== Vibrio cholerae leuS (Leucine--tRNA ligase) [Q9KTE6] ==

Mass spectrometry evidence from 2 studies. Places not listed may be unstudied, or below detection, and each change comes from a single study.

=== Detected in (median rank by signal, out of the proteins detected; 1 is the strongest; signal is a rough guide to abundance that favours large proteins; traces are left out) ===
  cultured cells | no. 140 of 2200 (1 study)

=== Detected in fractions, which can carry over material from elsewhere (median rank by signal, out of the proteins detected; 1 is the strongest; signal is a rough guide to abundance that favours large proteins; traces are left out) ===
  cultured cells, membranes | no. 480 of 1700 (1 study)

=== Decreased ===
  Vibrio cholerae cells | rpoN knockout vs wild type | 1.3× (n=4)
  Vibrio cholerae cells | luxO knockout vs wild type | 1.3× (n=4)